## COQ6 Ubiquinone biosynthesis monooxygenase COQ6, mitochondrial in Homo sapiens (entries 1 to 240 of 480)

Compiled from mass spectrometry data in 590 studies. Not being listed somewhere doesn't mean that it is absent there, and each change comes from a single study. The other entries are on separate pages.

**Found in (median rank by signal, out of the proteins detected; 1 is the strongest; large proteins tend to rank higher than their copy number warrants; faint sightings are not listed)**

- bronchial epithelial cells; rank 88 of 3700 (1 study)
- melanoma; rank 130 of 7300 (1 study)
- 1411H cells; rank 83 of 2100 (1 study)
- skin mast cells; rank 130 of 2900 (1 study)
- adipose tissue mast cells; rank 180 of 3000 (1 study)
- left ventricle; rank 460 of 5000 (5 studies, 390 to 1100)
- soleus muscle; rank 470 of 4700 (2 studies, 410 to 520)
- SK-MEL-239 cells; rank 490 of 4700 (1 study)
- left atrium; rank 530 of 5300 (1 study)
- interventricular septum; rank 630 of 5400 (1 study)
- right atrium; rank 630 of 5200 (2 studies, 520 to 750)
- OE33 cells; rank 570 of 3700 (1 study)
- right ventricle myocardium; rank 500 of 2600 (1 study)
- muscle-tendon tissue; rank 540 of 3000 (1 study)
- myocardium; rank 520 of 2800 (1 study)
- heart; rank 620 of 2800 (5 studies, 560 to 1500)
- heart left ventricle; rank 670 of 3100 (5 studies, 460 to 1800)
- QH cells; rank 720 of 3500 (1 study)
- left ventricle myocardium; rank 670 of 2700 (2 studies, 320 to 1000)
- LPS141 cells; rank 1000 of 6600 (1 study)
- peripheral blood leukocytes; rank 900 of 4100 (1 study)
- type 2 skeletal muscle fibers; rank 630 of 1900 (1 study)
- THP-1 cells (Homo sapiens with Semliki Forest virus); rank 1000 of 4900 (1 study)
- skin tumor; rank 1200 of 6500 (1 study)
- pelvis bone marrow; rank 1100 of 5500 (1 study)
- glioblastoma tumor; rank 890 of 3100 (1 study)
- vertebra bone marrow; rank 1200 of 5400 (1 study)
- skeletal muscle; rank 750 of 2100 (16 studies, middle half 530 to 880)
- type 1 skeletal muscle fibers; rank 720 of 1900 (1 study)
- T-ALL cells; rank 1100 of 4800 (2 studies, 400 to 1900)
- induced regulatory T cells; rank 1000 of 3500 (1 study)
- PEO1 cells; rank 1400 of 6300 (1 study)
- iPSC-derived dopaminergic neurons; rank 1600 of 8800 (1 study)
- medulloblastoma tumor; rank 1700 of 8300 (1 study)
- skeletal muscle fibers; rank 830 of 2000 (7 studies, 370 to 1000)
- adrenal gland; rank 1600 of 6900 (2 studies, 900 to 2200)
- SK-MEL-2 cells; rank 1600 of 6600 (1 study)
- right atrial appendage; rank 1200 of 3900 (1 study)
- HSMM-C3 cells; rank 1300 of 4100 (1 study)
- KM12C cells; rank 1600 of 6800 (1 study)
- iPSC-derived macrophages; rank 1700 of 7200 (2 studies, 540 to 2800)
- imBMEP-A cells; rank 1200 of 3500 (1 study)
- occipital artery; rank 1300 of 4200 (1 study)
- SKOV3-IP1 cells; rank 1600 of 6300 (1 study)
- NCI-H2030 cells; rank 1500 of 5600 (2 studies)
- RH36 cells; rank 1300 of 4300 (1 study)
- primary hepatocytes; rank 1500 of 5400 (2 studies, 1500 to 1600)
- 22Rv1 cells; rank 1600 of 5600 (6 studies, 850 to 3800)
- left atrial appendage; rank 980 of 2200 (1 study)
- intermediate monocytes; rank 1300 of 4100 (1 study)
- LGG275 astrocytoma cells; rank 1600 of 5300 (1 study)
- trophectoderm-like cells; rank 2000 of 8600 (1 study)
- KM12SM cells; rank 1800 of 6700 (1 study)
- A431 cells; rank 2000 of 8000 (2 studies, 1200 to 2800)
- WaGa cells (Homo sapiens with Merkel cell polyomavirus); rank 1500 of 4200 (1 study)
- EA.hy926 cells; rank 2000 of 7900 (2 studies, 1400 to 2700)
- colorectal tumor; rank 2300 of 10000 (1 study)
- gastric cancer cell lines; rank 2000 of 7500 (1 study)
- intestine; rank 1200 of 2600 (1 study)
- thoracic aorta; rank 1900 of 6800 (1 study)
- blood neutrophils; rank 1500 of 4300 (2 studies, 1200 to 1900)
- skull bone marrow; rank 1600 of 4300 (1 study)
- KARPAS-45 cells; rank 1400 of 3400 (1 study)
- hepatocytes; rank 1400 of 3500 (7 studies, 1200 to 1900)
- jejunal enterocytes; rank 1900 of 6200 (1 study)
- Flp-In T-REx 293 cells; rank 2200 of 8300 (1 study)
- HPAF-II cells; rank 1200 of 2300 (2 studies, 1100 to 1300)
- CCRF-CEM cells; rank 1500 of 3600 (1 study)
- SW1463 cells; rank 2300 of 8600 (1 study)
- AsPC-1 cells; rank 1200 of 2500 (1 study)
- monocytes; rank 1300 of 2800 (1 study)
- hepatocyte spheroids; rank 1400 of 3200 (3 studies, 1300 to 1900)
- P12-ICHIKAWA cells; rank 1500 of 3300 (1 study)
- cardiac microtissue; rank 1400 of 3300 (1 study)
- NCI-H660 cells; rank 2500 of 9500 (1 study)
- PeTa cells; rank 1500 of 3700 (1 study)
- HSB-2 cells; rank 1500 of 3300 (1 study)
- LNCaP cells; rank 2100 of 6600 (3 studies, 1300 to 3100)
- temporal cortex; rank 1800 of 4800 (2 studies, 1500 to 2200)
- CD4+CCR6+ T cells; rank 1900 of 5000 (1 study)
- intestinal organoid monolayers (Homo sapiens with microbial community); rank 2100 of 6300 (1 study)
- medulloblastoma; rank 2400 of 7700 (2 studies, 1600 to 3100)
- BT-20 cells; rank 1700 of 4000 (1 study)
- SCaBER cells; rank 2000 of 5400 (1 study)
- diffuse intrinsic pontine glioma cells; rank 1400 of 2600 (1 study)
- Hs 766T cells; rank 1400 of 2700 (1 study)
- jejunal mucosa; rank 2200 of 6400 (1 study)
- liver; rank 1900 of 4800 (17 studies, middle half 1600 to 2300)
- iPSC-derived cardiomyocytes; rank 2200 of 6300 (4 studies, 450 to 4300)
- KYSE-270 cells; rank 2500 of 8300 (1 study)
- bone marrow plasma cells; rank 1800 of 3900 (1 study)
- OV231 cells; rank 2400 of 7200 (1 study)
- CD34+ hematopoietic stem/progenitor cells; rank 2400 of 7000 (1 study)
- kidney cortex; rank 2300 of 6200 (1 study)
- iPSC-derived midbrain dopaminergic neurons; rank 2400 of 6800 (2 studies, 1500 to 3300)
- MDA-MB-468 cells; rank 3000 of 11000 (1 study)
- liver spheroids; rank 2300 of 5900 (1 study)
- ERα-CALUX cells; rank 2000 of 4700 (1 study)
- cerebellum; rank 1700 of 3500 (4 studies, 1100 to 2500)
- frontal cortex; rank 1900 of 4100 (3 studies, 890 to 3100)
- Merkel cell carcinoma xenograft tumor (Homo sapiens with Mus musculus); rank 3000 of 11000 (1 study)
- monocytes (Homo sapiens with Zika virus); rank 1600 of 2800 (1 study)
- patient-derived tumoroids; rank 2400 of 6600 (1 study)
- Caco-2 cells; rank 2500 of 6800 (3 studies, 2000 to 3000)
- embryonic stem cells; rank 2600 of 7200 (3 studies, 2200 to 6600)
- sensorimotor cortex; rank 1700 of 3200 (1 study)
- SU.86.86 cells; rank 2700 of 7900 (1 study)
- cerebral cortex; rank 2300 of 5500 (5 studies, 1600 to 3500)
- BE(2)-C cells; rank 2700 of 7400 (1 study)
- skin-derived mast cells; rank 2000 of 4100 (1 study)
- white matter; rank 2600 of 6900 (1 study)
- prostate cancer cells; rank 3100 of 9600 (1 study)
- OVCAR-3 cells; rank 2900 of 8700 (2 studies, 1800 to 4100)
- colon; rank 2100 of 4400 (4 studies, 200 to 3300)
- HPB-ALL cells; rank 1800 of 3200 (1 study)
- MEG-01 cells; rank 2700 of 7300 (2 studies, 2600 to 2900)
- LOUCY cells; rank 1900 of 3600 (1 study)
- kidney; rank 2400 of 5400 (2 studies, 1900 to 2800)
- cortical neurons; rank 1500 of 2200 (1 study)
- differentiated neural progenitor cells; rank 2500 of 5900 (1 study)
- SupT1 cells; rank 1500 of 2300 (1 study)
- rectal cancer; rank 2000 of 4000 (1 study)
- colorectal cancer organoids; rank 2600 of 6300 (2 studies, 1800 to 3300)
- Jurkat cells; rank 2800 of 7500 (5 studies, 1700 to 4500)
- jejunal enteroids; rank 2700 of 6700 (1 study)
- HT-29 cells; rank 3000 of 8300 (4 studies, 740 to 4100)
- MOLT-16 cells; rank 1900 of 3400 (1 study)
- U2OS cells; rank 2800 of 7400 (9 studies, middle half 2300 to 3400)
- pancreatic islets; rank 2500 of 5800 (2 studies, 1900 to 3100)
- brain; rank 2400 of 5100 (3 studies, 2300 to 2500)
- KM12L4a cells; rank 2500 of 5600 (1 study)
- PEER cells; rank 1900 of 3400 (1 study)
- substantia nigra; rank 2400 of 5000 (2 studies, 1600 to 3100)
- pancreatic cancer cells; rank 2600 of 5900 (2 studies, 2500 to 2700)
- HEL cells; rank 2500 of 5500 (1 study)
- Hep3B2.1-7 cells; rank 2700 of 6600 (1 study)
- LS180 cells; rank 3500 of 11000 (1 study)
- IMR-90 cells; rank 2900 of 7500 (1 study)
- JeKo-1 cells; rank 2500 of 5500 (1 study)
- placental villi (Homo sapiens with Zika virus); rank 1900 of 3200 (1 study)
- CD3+ T cells; rank 1900 of 3100 (1 study)
- naive T cells; rank 2500 of 5400 (1 study)
- middle temporal gyrus; rank 2000 of 3200 (1 study)
- dentate gyrus; rank 2400 of 4900 (1 study)
- colon mucosa; rank 2200 of 4100 (2 studies, 1500 to 2900)
- PSN1 cells; rank 3200 of 8900 (1 study)
- cardiac organoids; rank 2500 of 5200 (2 studies, 2300 to 2700)
- pancreatic ductal adenocarcinoma xenograft (Homo sapiens with Mus musculus); rank 1800 of 2800 (1 study)
- VCaP cells; rank 2800 of 6300 (2 studies, 2300 to 3300)
- Caco-2 cells (Homo sapiens with Severe acute respiratory syndrome coronavirus 2); rank 3000 of 7400 (1 study)
- T47D cells; rank 2800 of 6400 (2 studies, 2200 to 3400)
- pancreas; rank 2700 of 6200 (3 studies, 610 to 3500)
- SK-N-BE(2)-C cells; rank 2400 of 4700 (1 study)
- pelvis; rank 2600 of 5400 (1 study)
- placental villi; rank 2000 of 3200 (1 study)
- DU145 cells; rank 2800 of 6200 (2 studies, 1700 to 3900)
- D283 Med cells; rank 3500 of 9600 (1 study)
- bronchoalveolar lavage fluid; rank 2400 of 4600 (1 study)
- Calu-3 cells; rank 3100 of 7400 (2 studies, 2200 to 3900)
- chronic lymphocytic leukemia cells; rank 2300 of 4000 (2 studies, 2200 to 2300)
- entorhinal cortex; rank 2500 of 4800 (1 study)
- K562 cells; rank 3000 of 7200 (8 studies, middle half 2000 to 4500)
- HEK293T cells; rank 2900 of 6300 (21 studies, middle half 2000 to 3600)
- HepG2 cells; rank 3200 of 7800 (12 studies, middle half 2400 to 3700)
- HEK293 cells; rank 3100 of 7100 (26 studies, middle half 2000 to 4300)
- temporal artery; rank 2400 of 4200 (1 study)
- prostate tumor orthograft (Homo sapiens with Mus musculus); rank 2000 of 3000 (1 study)
- MCF10A cells; rank 3100 of 7300 (4 studies, 1200 to 3700)
- MCF-7 cells; rank 3000 of 6700 (14 studies, middle half 2100 to 3400)
- peripheral blood leukemia cells; rank 2800 of 5600 (2 studies, 2300 to 3200)
- LS1034 cells; rank 3300 of 7900 (1 study)
- Huh7 cells (Homo sapiens with MERS coronavirus); rank 3000 of 6900 (1 study)
- peripheral blood AML blasts; rank 2800 of 5500 (1 study)
- hCMEC/D3 cells; rank 2100 of 3200 (1 study)
- kidney tubules; rank 2600 of 5000 (1 study)
- COR-L24 cells; rank 3400 of 8500 (1 study)
- induced hepatocytes; rank 2800 of 5900 (1 study)
- cultured adipocytes; rank 2900 of 6000 (1 study)
- skin organoid epidermis; rank 3200 of 7100 (1 study)
- memory T cells; rank 2800 of 5500 (1 study)
- TT cells; rank 3400 of 8100 (1 study)
- PC-3 cells; rank 3300 of 7500 (5 studies, 92 to 5000)
- C3A cells; rank 2200 of 3400 (1 study)
- Capan-2 cells; rank 2700 of 4900 (1 study)
- Calu-3 cells (Homo sapiens with Severe acute respiratory syndrome coronavirus 2); rank 3300 of 7400 (4 studies, 2300 to 4400)
- nasal epithelium ALI culture; rank 2500 of 4300 (1 study)
- UPMM3 cells; rank 2200 of 3200 (1 study)
- MDA-MB-415 cells; rank 2500 of 4000 (1 study)
- nasal epithelium ALI culture (Homo sapiens with Severe acute respiratory syndrome coronavirus 2); rank 2600 of 4300 (1 study)
- exocrine pancreas; rank 3000 of 5800 (2 studies, 2800 to 3200)
- RD cells; rank 3400 of 7700 (2 studies, 1700 to 5100)
- kidney tubulointerstitium; rank 3200 of 6800 (1 study)
- urothelial tumor cells; rank 2400 of 3700 (1 study)
- QBI-293 cells; rank 3300 of 7000 (1 study)
- patient-derived glioblastoma cells; rank 2500 of 4100 (1 study)
- premotor cortex; rank 2400 of 3700 (1 study)
- breast tumor; rank 3000 of 5700 (2 studies, 2800 to 3200)
- A673 cells; rank 3200 of 6300 (1 study)
- MAST109 cells; rank 3800 of 8700 (1 study)
- subcutaneous adipose tissue; rank 2600 of 3900 (3 studies, 1500 to 2600)
- MV4-11 cells; rank 3300 of 6700 (5 studies, 490 to 4000)
- pheochromocytoma cells; rank 2400 of 3600 (1 study)
- SK-MEL-28 cells; rank 4300 of 11000 (1 study)
- esophagus; rank 3200 of 5900 (2 studies)
- colorectal adenoma; rank 3000 of 5200 (2 studies, 2800 to 3200)
- bile duct; rank 2800 of 4600 (1 study)
- MKL-1 cells (Homo sapiens with Merkel cell polyomavirus); rank 2600 of 3900 (1 study)
- HaCaT cells; rank 3900 of 9000 (2 studies, 3800 to 4100)
- hippocampal graft (Homo sapiens with Mus musculus); rank 3600 of 7600 (1 study)
- AML cells; rank 3200 of 6000 (3 studies, 960 to 3300)
- OCI-AML2 cells; rank 3300 of 6100 (1 study)
- synovial membrane; rank 3500 of 7000 (1 study)
- H460 cells; rank 3400 of 6500 (1 study)
- Huh7 cells; rank 3700 of 7900 (6 studies, 1300 to 5700)
- perirhinal cortex; rank 2900 of 4900 (1 study)
- exocrine pancreas parenchyma; rank 3200 of 5900 (1 study)
- KM12 cells; rank 2700 of 4300 (1 study)
- prostate cancer organoids; rank 3500 of 7100 (1 study)
- occipital cortex; rank 2600 of 3800 (1 study)
- AML blasts; rank 3200 of 5800 (2 studies, 2900 to 3500)
- iPSC-derived neurons; rank 3600 of 7400 (4 studies, 2300 to 4700)
- T-REx-293 cells; rank 4000 of 8900 (1 study)
- ovarian carcinoma; rank 2800 of 4400 (1 study)
- BT-549 cells; rank 3500 of 7000 (1 study)
- ovarian tumor; rank 3800 of 8100 (2 studies, 3600 to 4000)
- tumor-associated macrophages; rank 2900 of 4700 (2 studies, 1500 to 4200)
- bladder cancer cell lines; rank 3000 of 4900 (1 study)
- MIA PaCa-2 cells; rank 3100 of 5200 (7 studies, 800 to 4200)
- NCI-H1975 cells; rank 3800 of 7900 (1 study)
- MOLM-13 cells; rank 3700 of 7600 (2 studies, 3700 to 3800)
- vertebra; rank 3200 of 5700 (1 study)
- OV81.2 cells; rank 3600 of 7200 (1 study)
- KCNR cells; rank 4000 of 8700 (1 study)
- THP-1 cells; rank 3200 of 5600 (6 studies, 1000 to 3900)
- OCI-AML3 cells; rank 2800 of 4300 (3 studies, 2400 to 3300)
- A375 cells; rank 3600 of 7100 (6 studies, 1500 to 4400)
- MFM223 and MDA-MB-231 cells; rank 3600 of 6900 (1 study)
- peripheral blood mononuclear cells; rank 3300 of 5900 (2 studies, 2400 to 4300)
- Huh7 cells (Homo sapiens with SARS coronavirus); rank 3500 of 6500 (1 study)
- SW620 cells; rank 3700 of 7300 (2 studies, 2500 to 5000)